# Uchl3 (Ubiquitin carboxyl-terminal hydrolase) in Cavia porcellus

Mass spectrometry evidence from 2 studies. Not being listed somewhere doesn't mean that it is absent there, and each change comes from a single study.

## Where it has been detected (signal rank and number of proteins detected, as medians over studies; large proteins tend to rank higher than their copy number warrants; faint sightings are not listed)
- retina; rank 1400 of 6600 (1 study)
- sclera; rank 1700 of 6100 (1 study)
- choroid; rank 1800 of 6700 (1 study)
- cochlea; rank 890 of 1300 (1 study)